# CORO1B – Coronin, Macaca mulatta

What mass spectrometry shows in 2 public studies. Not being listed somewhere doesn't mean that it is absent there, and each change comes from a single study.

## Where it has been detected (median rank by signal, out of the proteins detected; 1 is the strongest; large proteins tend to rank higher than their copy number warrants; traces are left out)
aortic arch — no. 240 of 4800 (1 study)
spleen — no. 330 of 6400 (1 study)
femoral artery — no. 260 of 3500 (1 study)
uterus — no. 310 of 4800 (1 study)
carotid artery — no. 340 of 4500 (1 study)
stomach — no. 450 of 6600 (1 study)
femoral vein — no. 320 of 3300 (1 study)
cecum — no. 490 of 6500 (1 study)
fallopian tube — no. 570 of 6400 (1 study)
ileocecum — no. 530 of 5300 (1 study)
kidney — no. 610 of 5900 (1 study)
lung — no. 640 of 6200 (1 study)
skin of back — no. 620 of 5300 (1 study)
thymus — no. 760 of 6800 (1 study)
thyroid gland — no. 720 of 5000 (1 study)
adrenal gland — no. 920 of 7100 (1 study)
heart — no. 630 of 3300 (1 study)
duodenum — no. 950 of 5900 (1 study)
pituitary gland — no. 1100 of 7200 (1 study)
pancreas — no. 930 of 5300 (1 study)
hypothalamus — no. 1000 of 6100 (1 study)
ovary — no. 940 of 4400 (1 study)
liver — no. 1000 of 4900 (1 study)
hippocampus — no. 1200 of 5800 (1 study)
superior temporal gyrus — no. 1200 of 6000 (1 study)
frontal pole — no. 1300 of 6000 (1 study)
supramarginal gyrus — no. 1500 of 6200 (1 study)
facial skin — no. 1200 of 3400 (1 study)
primary visual cortex — no. 820 of 1200 (1 study)
entorhinal cortex — no. 890 of 1300 (1 study)

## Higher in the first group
elderly (23-27 years) vs juvenile (3 years) [ovary of female rhesus macaques]: 2.1-fold (n=4)